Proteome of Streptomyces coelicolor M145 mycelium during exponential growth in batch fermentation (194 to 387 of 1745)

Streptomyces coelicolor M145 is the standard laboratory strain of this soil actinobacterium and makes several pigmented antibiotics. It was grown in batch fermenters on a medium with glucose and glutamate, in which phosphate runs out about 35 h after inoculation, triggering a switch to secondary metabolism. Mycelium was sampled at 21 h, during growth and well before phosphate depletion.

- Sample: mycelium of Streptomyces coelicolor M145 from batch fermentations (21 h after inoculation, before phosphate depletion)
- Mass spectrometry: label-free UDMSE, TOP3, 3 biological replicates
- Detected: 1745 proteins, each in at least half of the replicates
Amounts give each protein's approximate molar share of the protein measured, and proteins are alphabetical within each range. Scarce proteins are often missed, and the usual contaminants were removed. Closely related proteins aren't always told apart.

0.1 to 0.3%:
- alaS (Alanine--tRNA ligase)
- argH (Argininosuccinate lyase)
- ctaD1 (Probable cytochrome c oxidase subunit 1-alpha)
- dnaN (Beta sliding clamp)
- ectA (L-2,4-diaminobutyric acid acetyltransferase)
- ectB (Diaminobutyrate--2-oxoglutarate transaminase)
- folD (Bifunctional protein FolD)
- ftsZ (Cell division protein FtsZ)
- gatB (Aspartyl/glutamyl-tRNA(Asn/Gln) amidotransferase subunit B)
- gltX (Glutamate--tRNA ligase)
- gyrB (DNA gyrase subunit B)
- hisS (Histidine--tRNA ligase)
- htpG (Chaperone protein HtpG)
- katG (Catalase-peroxidase)
- leuA (2-isopropylmalate synthase)
- nusG (Transcription termination/antitermination protein NusG)
- pgi1 (Glucose-6-phosphate isomerase 1)
- pheT (Phenylalanine--tRNA ligase beta subunit)
- ppc (Phosphoenolpyruvate carboxylase)
- pyrC (Dihydroorotase)
- rpmB1 (Large ribosomal subunit protein bL28A)
- SCO0203 (putative two-component sensor)
- SCO0204 (putative luxR family two-component response regulator)
- SCO0214 (Pyridoxamine 5'-phosphate oxidase family protein)
- SCO0503 (Chlorophyllase)
- SCO0705 (SAM-dependent methyltransferase)
- SCO0888 (putative secreted protein)
- SCO1311 (YbaK/aminoacyl-tRNA synthetase-associated domain-containing protein)
- SCO1517 (putative secreted protein)
- SCO1790 (Tetratricopeptide repeat protein)
- SCO1806 (putative ABC transporter ATP-binding protein)
- SCO1814 (putative enoyl-(acyl-carrier-protein) reductase)
- SCO1925 (Fe-S cluster assembly protein SufB)
- SCO2003 (DNA polymerase I)
- SCO2164 (putative integral membrane efflux protein)
- SCO2387 (malonyl CoA:acyl carrier protein malonyltransferase)
- SCO2390 (3-oxoacyl-[acyl-carrier-protein] synthase II)
- SCO2592 (Exopolysaccharide phosphotransferase SCO2592)
- SCO2643 (aminopeptidase N)
- SCO2792 (araC-family transcriptional regulator)
- SCO2884 (putative cytochrome P450.)
- SCO3062 (putative two-component system histidine kinase)
- SCO3092 (putative oxidoreductase)
- SCO3097 (putative secreted protein)
- SCO3182 (UTP-glucose-1-phosphate uridylyltransferase)
- SCO3404 (cell division protein ftsH homolog)
- SCO3571 (putative transcriptional regulator)
- SCO3647 (DUF3151 domain-containing protein)
- SCO3659 (YbjN domain-containing protein)
- SCO3998 (Pyrrolo-quinoline quinone repeat domain-containing protein)
- SCO4087 (phosphoribosylformylglycinamidine cyclo-ligase)
- SCO4199 (Heparin-binding hemagglutinin)
- SCO4855 (putative succinate dehydrogenase iron-sulfur subunit)
- SCO4921 (putative acyl-CoA carboxylase complex A subunit)
- SCO5061 (putative ATP/GTP binding protein)
- SCO5104 (PAS domain-containing protein)
- SCO5275 (putative ATP/GTP binding protein)
- SCO5293 (putative oxygenase subunit)
- SCO5512 (acetolactate synthase)
- SCO5586 (signal recognition particle protein)
- SCO6034 (Glycosyltransferase family 2 protein)
- SCO6062 (putative ABC transporter ATP-binding subunit)
- SCO6098 (sulfate adenylyltransferase subunit 2)
- SCO6102 (putative nitrite/sulphite reductase)
- SCO6466 (putative transferase)
- SCO6551 (putative oxidoreductase)
- SCO6658 (6-phosphogluconate dehydrogenase)
- SCO6660 (Glucose-6-phosphate dehydrogenase assembly protein OpcA)
- SCO7282 (putative DNA-binding protein)
- SCO7523 (putative chaperone)
- secA (Protein translocase subunit SecA)
- thyX (Flavin-dependent thymidylate synthase)
- trxB (Thioredoxin reductase)

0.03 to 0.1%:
- adk (Adenylate kinase)
- ahpD (Alkyl hydroperoxide reductase AhpD)
- arc (Proteasome-associated ATPase)
- aroH (Phospho-2-dehydro-3-deoxyheptonate aldolase)
- carA (Carbamoyl phosphate synthase small chain)
- carB (Carbamoyl phosphate synthase large chain)
- def4 (Peptide deformylase 4)
- fabH1 (Beta-ketoacyl-[acyl-carrier-protein] synthase III 1)
- glkA (Glucokinase)
- glnA2 (Gamma-glutamylpolyamine synthetase GlnA2)
- khpA (RNA-binding protein KhpA)
- leuC (3-isopropylmalate dehydratase large subunit)
- lipA (Lipoyl synthase)
- lysS (Lysine--tRNA ligase)
- metG (Methionine--tRNA ligase)
- mqnE (Aminodeoxyfutalosine synthase)
- msiK (Diacetylchitobiose uptake system ATP-binding protein MsiK)
- pepPI (Xaa-Pro aminopeptidase 1)
- priA (Phosphoribosyl isomerase A)
- proS (Proline--tRNA ligase)
- prs (Ribose-phosphate pyrophosphokinase)
- purA (Adenylosuccinate synthetase)
- purD (Phosphoribosylamine--glycine ligase)
- pyrB (Aspartate carbamoyltransferase catalytic subunit)
- pyrG (CTP synthase)
- qcrA (Cytochrome bc1 complex Rieske iron-sulfur subunit)
- rbpA (RNA polymerase-binding protein RbpA)
- rpsK (Small ribosomal subunit protein uS11)
- rsbV (Anti-sigma-B factor antagonist)
- SCO0200 (UspA domain-containing protein)
- SCO0216 (nitrate reductase alpha chain NarG2)
- SCO0379 (catalase (EC 1.11.1.6))
- SCO0387 (putative bi-domain oxidoreductase)
- SCO0466 (araC family transcriptional regulator)
- SCO0494 (putative iron-siderophore binding lipoprotein)
- SCO0563 (WGR domain-containing protein)
- SCO0999 (superoxide dismutase)
- SCO1116 (Secreted protein)
- SCO1174 (Probable aldehyde dehydrogenase)
- SCO1223 (ornithine aminotransferase)
- SCO1229 (putative reductase)
- SCO1296 (DUF885 domain-containing protein)
- SCO1410 (putative GntR-family transcriptional regulator.)
- SCO1509 (possible hydrolase)
- SCO1511 (DUF349 domain-containing protein)
- SCO1557 (putative lipoprotein)
- SCO1655 (putative lipoprotein oligopeptide binding protein)
- SCO1793 (putative secreted protein)
- SCO1798 (putative ABC transporter ATP-binding subunit)
- SCO1815 (probable 3-oxacyl-(acyl-carrier-protein) reductase)
- SCO1849 (cobalamin biosynthesis protein.)
- SCO1873 (putative acetyltransferase)
- SCO1898 (putative substrate binding protein)
- SCO1924 (SUF system FeS cluster assembly SufBD core domain-containing protein)
- SCO2125 (Endonuclease/exonuclease/phosphatase domain-containing protein)
- SCO2158 (putative kinase)
- SCO2183 (putative pyruvate dehydrogenase E1 component)
- SCO2300 (C4-type zinc ribbon domain-containing protein)
- SCO2369 (putative thiol-specific antioxidant protein)
- SCO2377 (putative aldo/keto reductase)
- SCO2513 (HTH cro/C1-type domain-containing protein)
- SCO2594 (Exopolysaccharide phosphotransferase SCO2594)
- SCO2599 (Ribonuclease E)
- SCO2611 (rod shape-determining protein)
- SCO2614 (folylpolyglutamate synthase)
- SCO2911 (MoaD/ThiS family protein)
- SCO2951 (putative malate oxidoreductase)
- SCO3008 (putative two-component system response regulator)
- SCO3210 (putative 2-dehydro-3-deoxyheptonate aldolase)
- SCO3285 (putative large glycine/alanine rich protein)
- SCO3505 (putative secreted substrate binding protein)
- SCO3575 (Endoribonuclease L-PSP/chorismate mutase-like domain-containing protein)
- SCO3581 (GatB/YqeY domain-containing protein)
- SCO3731 (cold-shock protein)
- SCO3768 (putative translocase protein)
- SCO3859 (putative DNA-binding protein)
- SCO3974 (DUF5926 domain-containing protein)
- SCO4127 (putative ATP/GTP-binding protein)
- SCO4179 (Ferric nitrobindin-like protein)
- SCO4231 (putative lipoprotein)
- SCO4244 (Uncharacterized protein)
- SCO4352 (putative oxidoreductase)
- SCO4534 (putative membrane protein)
- SCO4637 (MaoC-like domain-containing protein)
- SCO4689 (Cupin type-2 domain-containing protein)
- SCO4739 (putative lipoprotein)
- SCO4771 (putative inosine-5'-monophosphate dehydrogenase)
- SCO4857 (putative succinate dehydrogenase membrane subunit)
- SCO4913 (putative aldehyde dehydrogenase)
- SCO4947 (nitrate reductase alpha chain NarG3)
- SCO4958 (cystathionine gamma-synthase)
- SCO5022 (putative lipoprotein)
- SCO5044 (fumarate hydratase class I)
- SCO5261 (putative malate oxidoreductase)
- SCO5285 (ATP-dependent protease)
- SCO5367 (ATP synthase A chain)
- SCO5405 (putative transcriptional regulator)
- SCO5419 (putative thioredoxin)
- SCO5479 (oligopeptide ABC transporter ATP-binding protein)
- SCO5513 (acetolactate synthase small subunit)
- SCO5535 (putative carboxyl transferase)
- SCO5540 (putative membrane protein SC1C2.21c)
- SCO5583 (ammonium transporter)
- SCO5745 (conserved hypothetical protein SC9A10.09)
- SCO5774 (glutamate permease)
- SCO5837 (zinc protease)
- SCO5838 (putative protease)
- SCO5843 (Phosphodiesterase)
- SCO6105 (putative regulatory protein)
- SCO6469 (putative acyl-CoA dehydrogenase)
- SCO6477 (N-acetyltransferase domain-containing protein)
- SCO6536 (SAM-dependent methyltransferase)
- SCO6622 (putative ATP/GTP binding protein)
- SCO7464 (hypothetical protein)
- SCO7481 (Co-chaperone DjlA N-terminal domain-containing protein)
- SCO7652 (putative acetyltransferase)
- serS (Serine--tRNA ligase)
- sodF1 (Superoxide dismutase [Fe-Zn] 1)
- thrS (Threonine--tRNA ligase)
- topA (DNA topoisomerase 1)
- valS (Valine--tRNA ligase)